Ddr1 (Epithelial discoidin domain-containing receptor 1), Mus musculus

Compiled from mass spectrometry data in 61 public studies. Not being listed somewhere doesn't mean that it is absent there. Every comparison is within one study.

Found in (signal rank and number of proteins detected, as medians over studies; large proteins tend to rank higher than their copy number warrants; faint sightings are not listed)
- urine — no. 830 of 2000 (1 study)
- cerebrospinal fluid — no. 910 of 2100 (4 studies, 470 to 1600)
- pancreas — no. 2600 of 7900 (1 study)
- spinal cord stem cell cultures — no. 2200 of 4900 (1 study)
- KP-1 cells — no. 2200 of 3600 (1 study)
- cortex — no. 3100 of 6700 (1 study)
- hippocampus — no. 3500 of 7600 (2 studies, 2900 to 4000)
- intestinal epithelial cells — no. 3500 of 7300 (1 study)
- colon epithelium (Mus musculus with Citrobacter rodentium) — no. 3200 of 6300 (1 study)
- skeletal muscle — no. 2900 of 4600 (1 study)
- podocytes — no. 3700 of 7400 (1 study)
- blood myeloid cells — no. 3300 of 6000 (1 study)
- E0771 cells — no. 3400 of 6000 (1 study)
- colon epithelial cells — no. 3900 of 7300 (2 studies, 3500 to 4300)
- spinal cord — no. 3900 of 6900 (1 study)
- cortical astrocytes — no. 3800 of 6500 (1 study)
- proximal colon — no. 3600 of 5900 (1 study)
- anterior presomitic mesoderm — no. 4400 of 7800 (1 study)
- spinal cord neural stem cells — no. 3600 of 5400 (1 study)
- distal colon — no. 3900 of 6000 (1 study)
- cerebral cortex — no. 4700 of 8600 (1 study)
- retina — no. 4200 of 6500 (2 studies, 3900 to 4400)
- ileum — no. 4000 of 6100 (1 study)
- neural stem cells — no. 4200 of 6500 (2 studies, 2700 to 5700)
- embryonic cerebral cortex — no. 4100 of 6200 (2 studies, 3400 to 4800)
- thalamus — no. 4900 of 8800 (1 study)
- somites — no. 4700 of 7800 (1 study)
- CD4+ T cells — no. 4500 of 7100 (1 study)
- thoracic aorta — no. 4700 of 7900 (1 study)
- lymph node T cells — no. 4400 of 7000 (1 study)
- muscle stem cells — no. 4400 of 6900 (1 study)
- brain — no. 5300 of 9400 (3 studies, 5100 to 5800)
- kidney — no. 4600 of 7000 (6 studies, 3600 to 5400)
- glomeruli — no. 5400 of 9700 (1 study)
- NIH-3T3 cells — no. 4700 of 6800 (1 study)
- posterior presomitic mesoderm — no. 5100 of 7800 (1 study)
- striatum — no. 5400 of 8800 (1 study)
- lung — no. 5300 of 8000 (2 studies, 4400 to 6200)
- colon — no. 5500 of 8800 (1 study)
- liver — no. 6300 of 11000 (1 study)
- embryonic fibroblasts — no. 5500 of 7900 (2 studies, 4700 to 6200)

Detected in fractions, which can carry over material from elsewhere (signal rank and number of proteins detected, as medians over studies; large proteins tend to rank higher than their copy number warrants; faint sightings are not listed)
- B16-F1R2 cells, extracellular vesicles — no. 180 of 1500 (1 study)
- B16-F1 cells, extracellular vesicles — no. 220 of 1500 (1 study)
- 8661 pancreatic cancer cells, culture medium — no. 300 of 2600 (1 study)
- B16-F10 cells, extracellular vesicles — no. 320 of 1400 (2 studies, 300 to 340)
- reprogrammed hepatocytes, culture medium — no. 460 of 1700 (1 study)

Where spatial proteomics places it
- plasma membrane — cortical neurons

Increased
- cerebrospinal fluid of 3-month-old C57BL/6J mice | pexidartinib (PLX3397) microglia depletion vs untreated control | 2.7-fold (n=9)
- pancreas of mice | cerulein-induced acute pancreatitis vs sham | 1.9-fold (n=6)

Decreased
- C2C12 mouse myotubes | T-cadherin siRNA vs control siRNA | 2.4-fold (n=4)
- mouse embryonic fibroblasts with wild-type eIF2α (S/S) | 200 nM halofuginone (5 h) vs untreated, in eIF2α S/S cells | 1.3-fold (n=2)
- mouse embryonic fibroblasts with non-phosphorylatable eIF2α (S51A, A/A) | 200 nM halofuginone (5 h) vs untreated, in eIF2α A/A cells | 1.4-fold (n=2)

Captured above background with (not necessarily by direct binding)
- anti-HA lysosome immunoprecipitates from mouse Neuro-2a neuroblastoma cells | TMEM192-3xHA anti-HA LysoIP vs untagged background, cells without human APOE | 6.6-fold (n=3)
- anti-HA lysosome immunoprecipitates from mouse Neuro-2a neuroblastoma cells | TMEM192-3xHA anti-HA LysoIP vs untagged background, cells expressing human APOE4 | 9.1-fold (n=3)
- streptavidin pull-downs of TurboID-biotinylated proteins from mouse N2a neuroblastoma cells stably expressing TurboID, labelled with 50 µM biotin for 30 min | BIN1 isoform 1-TurboID vs cytosolic TurboID proximity labeling | 2.7-fold (n=3)

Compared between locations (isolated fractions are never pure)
- extracellular vesicles from mouse 4T1 breast cancer cells | MoVes vs small EVs | 1.6-fold lower (n=3)
- Mus musculus | liver vs brain | 1.5-fold lower (n=2)
- Mus musculus membranes | lung vs liver | 6.3-fold lower (n=3)

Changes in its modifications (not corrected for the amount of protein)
- Y795 phosphotyrosine (Q03146): mouse NMuMG mammary epithelial cells stably expressing the indicated construct | Fgfr2 lacking exon 18 vs full-length Fgfr2 | 1.9-fold lower (n=3)